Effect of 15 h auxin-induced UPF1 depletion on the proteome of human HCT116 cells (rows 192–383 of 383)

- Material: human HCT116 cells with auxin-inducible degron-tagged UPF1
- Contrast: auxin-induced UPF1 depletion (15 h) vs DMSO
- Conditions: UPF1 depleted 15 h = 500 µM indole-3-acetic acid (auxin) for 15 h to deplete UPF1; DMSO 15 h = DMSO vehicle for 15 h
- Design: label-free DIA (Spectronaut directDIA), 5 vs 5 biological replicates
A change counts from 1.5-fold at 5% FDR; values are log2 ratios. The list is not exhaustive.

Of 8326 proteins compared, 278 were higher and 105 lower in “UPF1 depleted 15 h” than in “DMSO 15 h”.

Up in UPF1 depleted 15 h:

| Gene | Name | Log2 fold change | Replicates agreeing |
| --- | --- | --- | --- |
| FUT1 | Galactoside alpha-(1,2)-fucosyltransferase 1 | +1.0 | 5/5 |
| ZFP36L1 | mRNA decay activator protein ZFP36L1 | +1.0 | 5/5 |
| CDKN1A | Cyclin-dependent kinase inhibitor 1 | +1.0 | 5/5 |
| MAP1LC3B2 | Microtubule-associated protein 1 light chain 3 beta 2 | +1.0 | 5/5 |
| SMG1 | Serine/threonine-protein kinase SMG1 | +1.0 | 5/5 |
| TNFRSF12A | Tumor necrosis factor receptor superfamily member 12A | +1.0 | 5/5 |
| UPP1 | Uridine phosphorylase 1 | +1.0 | 5/5 |
| LZTR1 | Leucine-zipper-like transcriptional regulator 1 | +1.0 | 5/5 |
| SP140L | Nuclear body protein SP140-like protein | +1.0 | 5/5 |
| SNX11 | Sorting nexin-11 | +1.0 | 5/5 |
| CEP89 | Centrosomal protein of 89 kDa | +1.0 | 5/5 |
| CYB561 | Transmembrane ascorbate-dependent reductase CYB561 | +1.0 | 5/5 |
| SNAPC5 | snRNA-activating protein complex subunit 5 | +1.0 | 5/5 |
| FNBP4 | Formin-binding protein 4 | +1.0 | 5/5 |
| CLK1 | Dual specificity protein kinase CLK1 | +1.0 | 5/5 |
| ULBP3 | UL16-binding protein 3 | +1.0 | 5/5 |
| KDM5A | Lysine-specific demethylase 5A | +1.0 | 5/5 |
| SUGP2 | SURP and G-patch domain-containing protein 2 | +0.9 | 5/5 |
| MRFAP1L2 | MORF4 family associated protein 1 like 2 | +0.9 | 5/5 |
| LPIN1 | Phosphatidate phosphatase LPIN1 | +0.9 | 5/5 |
| TNFRSF10B | Tumor necrosis factor receptor superfamily member 10B | +0.9 | 5/5 |
| CDKN2B | Cyclin-dependent kinase 4 inhibitor B | +0.9 | 5/5 |
| CLK4 | Dual specificity protein kinase CLK4 | +0.9 | 5/5 |
| GPT2 | Alanine aminotransferase 2 | +0.9 | 5/5 |
| SLC29A2 | Equilibrative nucleoside transporter 2 | +0.9 | 5/5 |
| SC5D | Lathosterol oxidase | +0.9 | 5/5 |
| SPPL2B | Signal peptide peptidase-like 2B | +0.9 | 5/5 |
| TRNP1 | TMF-regulated nuclear protein 1 | +0.9 | 5/5 |
| NISCH | Nischarin | +0.9 | 5/5 |
| ATAD5 | ATPase family AAA domain-containing protein 5 | +0.9 | 5/5 |
| APOE | Apolipoprotein E | +0.9 | 5/5 |
| R3HCC1L | Coiled-coil domain-containing protein R3HCC1L | +0.9 | 5/5 |
| GORAB | RAB6-interacting golgin | +0.9 | 5/5 |
| TRAPPC6A | Trafficking protein particle complex subunit 6A | +0.9 | 4/4 |
| ICAM5 | Intercellular adhesion molecule 5 | +0.9 | 5/5 |
| B4GALT4 | Beta-1,4-galactosyltransferase 4 | +0.9 | 5/5 |
| FBXL8 | F-box/LRR-repeat protein 8 | +0.9 | 5/5 |
| SRXN1 | Sulfiredoxin-1 | +0.9 | 5/5 |
| SLC1A4 | Neutral amino acid transporter A | +0.9 | 5/5 |
| IRS2 | Insulin receptor substrate 2 | +0.9 | 5/5 |
| FAM241B | Protein FAM241B | +0.9 | 5/5 |
| CLDN4 | Claudin-4 | +0.9 | 5/5 |
| CEP95 | Centrosomal protein of 95 kDa | +0.9 | 5/5 |
| NAGS | N-acetylglutamate synthase, mitochondrial | +0.9 | 5/5 |
| FCHSD1 | F-BAR and double SH3 domains protein 1 | +0.9 | 5/5 |
| NIBAN1 | Protein Niban 1 | +0.9 | 5/5 |
| ADCK5 | Uncharacterized aarF domain-containing protein kinase 5 | +0.9 | 5/5 |
| GOSR2 | Golgi SNAP receptor complex member 2 | +0.9 | 5/5 |
| PPCDC | Phosphopantothenoylcysteine decarboxylase | +0.9 | 5/5 |
| MFSD9 | Major facilitator superfamily domain-containing protein 9 | +0.9 | 5/5 |
| CCDC134 | Coiled-coil domain-containing protein 134 | +0.9 | 5/5 |
| MST1R | Macrophage-stimulating protein receptor | +0.9 | 5/5 |
| ALAD | Delta-aminolevulinic acid dehydratase | +0.9 | 5/5 |
| DAP | Death-associated protein 1 | +0.8 | 5/5 |
| PRKAB2 | 5'-AMP-activated protein kinase subunit beta-2 | +0.8 | 5/5 |
| SNAPC3 | snRNA-activating protein complex subunit 3 | +0.8 | 5/5 |
| STYK1 | Tyrosine-protein kinase STYK1 | +0.8 | 5/5 |
| SMG5 | Nonsense-mediated mRNA decay factor SMG5 | +0.8 | 5/5 |
| PHF20L1 | PHD finger protein 20-like protein 1 | +0.8 | 5/5 |
| KDM4A | Lysine-specific demethylase 4A | +0.8 | 5/5 |
| ZFAND3 | AN1-type zinc finger protein 3 | +0.8 | 5/5 |
| SRSF8 | Serine/arginine-rich splicing factor 8 | +0.8 | 5/5 |
| TNPO2 | Transportin-2 | +0.8 | 5/5 |
| JUND | Transcription factor JunD | +0.8 | 5/5 |
| IER2 | Immediate early response gene 2 protein | +0.8 | 5/5 |
| IBTK | Inhibitor of Bruton tyrosine kinase | +0.8 | 5/5 |
| CDAN1 | Codanin-1 | +0.8 | 5/5 |
| TSTD2 | Thiosulfate sulfurtransferase/rhodanese-like domain-containing protein 2 | +0.8 | 5/5 |
| IDI1 | Isopentenyl-diphosphate Delta-isomerase 1 | +0.8 | 5/5 |
| NR1H2 | Oxysterols receptor LXR-beta | +0.8 | 5/5 |
| WDR45 | WD repeat domain phosphoinositide-interacting protein 4 | +0.8 | 5/5 |
| SERINC1 | Serine incorporator 1 | +0.8 | 5/5 |
| RAPGEF2 | Rap guanine nucleotide exchange factor 2 | +0.8 | 5/5 |
| YPEL5 | Protein yippee-like 5 | +0.8 | 5/5 |
| BBS1 | BBSome complex member BBS1 | +0.8 | 5/5 |
| CCDC137 | Coiled-coil domain-containing protein 137 | +0.8 | 5/5 |
| ORC6 | Origin recognition complex subunit 6 | +0.8 | 5/5 |
| ROBO3 | Roundabout homolog 3 | +0.8 | 5/5 |
| CEBPB | CCAAT/enhancer-binding protein beta | +0.8 | 5/5 |
| HSPB8 | Heat shock protein beta-8 | +0.8 | 5/5 |
| ITPKC | Inositol-trisphosphate 3-kinase C | +0.8 | 5/5 |
| KIAA1217 | Sickle tail protein homolog | +0.8 | 5/5 |
| CENPJ | Centromere protein J | +0.8 | 5/5 |
| PI4K2A | Phosphatidylinositol 4-kinase type 2-alpha | +0.8 | 5/5 |
| RFFL | E3 ubiquitin-protein ligase rififylin | +0.8 | 5/5 |
| C19orf25 | UPF0449 protein C19orf25 | +0.8 | 5/5 |
| A0A590UJ96 | Uncharacterized protein | +0.8 | 5/5 |
| KCTD5 | BTB/POZ domain-containing protein KCTD5 | +0.8 | 5/5 |
| EPG5 | Ectopic P granules protein 5 homolog | +0.8 | 5/5 |
| UIMC1 | BRCA1-A complex subunit RAP80 | +0.8 | 5/5 |
| FADS1 | Acyl-CoA (8-3)-desaturase | +0.8 | 5/5 |
| ADGRG6 | Adhesion G-protein coupled receptor G6 | +0.7 | 5/5 |
| CEP290 | Centrosomal protein of 290 kDa | +0.7 | 5/5 |
| SH2D3A | SH2 domain-containing protein 3A | +0.7 | 5/5 |
| CRELD1 | Protein disulfide isomerase CRELD1 | +0.7 | 5/5 |
| SYVN1 | E3 ubiquitin-protein ligase synoviolin | +0.7 | 5/5 |
| IER3 | Radiation-inducible immediate-early gene IEX-1 | +0.7 | 5/5 |
| FHIP2B | FHF complex subunit HOOK-interacting protein 2B | +0.7 | 5/5 |
| HSPA1B | Heat shock 70 kDa protein 1B | +0.7 | 5/5 |
| MLLT6 | Protein AF-17 | +0.7 | 5/5 |
| SLX4 | Structure-specific endonuclease subunit SLX4 | +0.7 | 5/5 |
| PPT2 | Lysosomal thioesterase PPT2 | +0.7 | 5/5 |
| SRSF2 | Serine/arginine-rich splicing factor 2 | +0.7 | 5/5 |
| SLC7A1 | High affinity cationic amino acid transporter 1 | +0.7 | 5/5 |
| PRKRIP1 | PRKR-interacting protein 1 | +0.7 | 5/5 |
| SMOX | Spermine oxidase | +0.7 | 5/5 |
| PEA15 | Astrocytic phosphoprotein PEA-15 | +0.7 | 5/5 |
| CHKB | Choline/ethanolamine kinase | +0.7 | 5/5 |
| BDP1 | Transcription factor TFIIIB component B'' homolog | +0.7 | 5/5 |
| AIFM2 | Ferroptosis suppressor protein 1 | +0.7 | 5/5 |
| UFM1 | Ubiquitin-fold modifier 1 | +0.7 | 5/5 |
| PTCD2 | Pentatricopeptide repeat-containing protein 2, mitochondrial | +0.7 | 5/5 |
| LARP1B | La-related protein 1B | +0.7 | 5/5 |
| SLFN5 | Schlafen family member 5 | +0.7 | 5/5 |
| NAA40 | N-alpha-acetyltransferase 40 | +0.7 | 5/5 |
| SQLE | Squalene monooxygenase | +0.7 | 5/5 |
| BRAP | BRCA1-associated protein | +0.7 | 5/5 |
| HMGCS1 | Hydroxymethylglutaryl-CoA synthase, cytoplasmic | +0.7 | 5/5 |
| MICAL3 | [F-actin]-monooxygenase MICAL3 | +0.7 | 5/5 |
| PMAIP1 | Phorbol-12-myristate-13-acetate-induced protein 1 | +0.7 | 5/5 |
| TSR2 | Pre-rRNA-processing protein TSR2 homolog | +0.7 | 5/5 |
| ARFRP1 | ADP-ribosylation factor-related protein 1 | +0.7 | 5/5 |
| R3HDM4 | R3H domain-containing protein 4 | +0.7 | 5/5 |
| LDAH | Lipid droplet-associated hydrolase | +0.7 | 5/5 |
| DGKD | Diacylglycerol kinase delta | +0.7 | 5/5 |
| MICB | MHC class I polypeptide-related sequence B | +0.7 | 5/5 |
| COX19 | Cytochrome c oxidase assembly protein COX19 | +0.7 | 5/5 |
| LAMB3 | Laminin subunit beta-3 | +0.7 | 5/5 |
| SQSTM1 | Sequestosome-1 | +0.7 | 5/5 |
| DIP2A | Disco-interacting protein 2 homolog A | +0.6 | 5/5 |
| NKIRAS2 | NF-kappa-B inhibitor-interacting Ras-like protein 2 | +0.6 | 5/5 |
| RUFY2 | RUN and FYVE domain-containing protein 2 | +0.6 | 5/5 |
| C1orf159 | Uncharacterized protein C1orf159 | +0.6 | 5/5 |
| DNMBP | Dynamin-binding protein | +0.6 | 5/5 |
| RELB | Transcription factor RelB | +0.6 | 5/5 |
| DNAJB1 | DnaJ homolog subfamily B member 1 | +0.6 | 5/5 |
| AARS2 | Alanine--tRNA ligase, mitochondrial | +0.6 | 5/5 |
| CTH | Cystathionine gamma-lyase | +0.6 | 5/5 |
| TP53I3 | Quinone oxidoreductase PIG3 | +0.6 | 5/5 |
| SNX24 | Sorting nexin-24 | +0.6 | 5/5 |
| MTG2 | Mitochondrial ribosome-associated GTPase 2 | +0.6 | 5/5 |
| TUBA3E | Tubulin alpha-3E chain | +0.6 | 5/5 |
| GATD1 | Glutamine amidotransferase-like class 1 domain-containing protein 1 | +0.6 | 5/5 |
| PLXNA3 | Plexin-A3 | +0.6 | 5/5 |
| ABHD3 | Phospholipase ABHD3 | +0.6 | 5/5 |
| GXYLT1 | Glucoside xylosyltransferase 1 | +0.6 | 5/5 |
| KLHL21 | Kelch-like protein 21 | +0.6 | 5/5 |
| GATAD1 | GATA zinc finger domain-containing protein 1 | +0.6 | 5/5 |
| DNAJB4 | DnaJ homolog subfamily B member 4 | +0.6 | 5/5 |
| SYTL1 | Synaptotagmin-like protein 1 | +0.6 | 5/5 |
| CDPF1 | Cysteine-rich DPF motif domain-containing protein 1 | +0.6 | 5/5 |
| MCL1 | Induced myeloid leukemia cell differentiation protein Mcl-1 | +0.6 | 5/5 |
| MPV17L2 | Mpv17-like protein 2 | +0.6 | 5/5 |
| ASNS | Asparagine synthetase [glutamine-hydrolyzing] | +0.6 | 5/5 |
| GPATCH3 | G patch domain-containing protein 3 | +0.6 | 4/5 |
| MBD4 | Methyl-CpG-binding domain protein 4 | +0.6 | 5/5 |
| PRKAG1 | 5'-AMP-activated protein kinase subunit gamma-1 | +0.6 | 5/5 |
| AZI2 | 5-azacytidine-induced protein 2 | +0.6 | 5/5 |
| RNF187 | E3 ubiquitin-protein ligase RNF187 | +0.6 | 5/5 |
| PEX5 | Peroxisomal targeting signal 1 receptor | +0.6 | 5/5 |
| SMIM7 | Small integral membrane protein 7 | +0.6 | 5/5 |
| SEL1L | Protein sel-1 homolog 1 | +0.6 | 5/5 |
| RELT | Tumor necrosis factor receptor superfamily member 19L | +0.6 | 5/5 |
| SIVA1 | Apoptosis regulatory protein Siva | +0.6 | 5/5 |
| ZBTB17 | Zinc finger and BTB domain-containing protein 17 | +0.6 | 5/5 |
| PRKAB1 | 5'-AMP-activated protein kinase subunit beta-1 | +0.6 | 5/5 |
| IKBKB | Inhibitor of nuclear factor kappa-B kinase subunit beta | +0.6 | 5/5 |
| MLXIPL | Carbohydrate-responsive element-binding protein | +0.6 | 5/5 |
| HSPA5 | Endoplasmic reticulum chaperone BiP | +0.6 | 5/5 |
| USP4 | Ubiquitin carboxyl-terminal hydrolase 4 | +0.6 | 5/5 |
| GLUL | Glutamine synthetase | +0.6 | 5/5 |
| DOLPP1 | Dolichyldiphosphatase 1 | +0.6 | 5/5 |
| TRAF2 | TNF receptor-associated factor 2 | +0.6 | 5/5 |
| LAMB2 | Laminin subunit beta-2 | +0.6 | 5/5 |
| TMEM41B | Transmembrane protein 41B | +0.6 | 5/5 |
| DHCR7 | 7-dehydrocholesterol reductase | +0.6 | 5/5 |
| GMPPB | Mannose-1-phosphate guanylyltransferase catalytic subunit beta | +0.6 | 5/5 |
| PSAT1 | Phosphoserine aminotransferase | +0.6 | 5/5 |
| CASP10 | Caspase-10 | +0.6 | 5/5 |
| TMBIM1 | Protein lifeguard 3 | +0.6 | 5/5 |
| NFE2L1 | Endoplasmic reticulum membrane sensor NFE2L1 | +0.6 | 5/5 |
| TRMT44 | Probable tRNA (uracil-O(2)-)-methyltransferase | +0.6 | 5/5 |

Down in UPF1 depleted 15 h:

| Gene name | Name | Log2 fold change | Replicates agreeing |
| --- | --- | --- | --- |
| RNFT1 | E3 ubiquitin-protein ligase RNFT1 | -0.6 | 4/4 |
| MAN1A1 | Mannosyl-oligosaccharide 1,2-alpha-mannosidase IA | -0.6 | 5/5 |
| ATF6B | Cyclic AMP-dependent transcription factor ATF-6 beta | -0.6 | 5/5 |
| ZIC3 | Zinc finger protein ZIC 3 | -0.6 | 5/5 |
| DKK1 | Dickkopf-related protein 1 | -0.6 | 5/5 |
| GLDC | Glycine dehydrogenase (decarboxylating), mitochondrial | -0.6 | 5/5 |
| COL6A1 | Collagen alpha-1(VI) chain | -0.6 | 5/5 |
| TTC8 | Tetratricopeptide repeat protein 8 | -0.6 | 5/5 |
| ODC1 | Ornithine decarboxylase | -0.6 | 5/5 |
| GINM1 | Glycoprotein integral membrane protein 1 | -0.6 | 5/5 |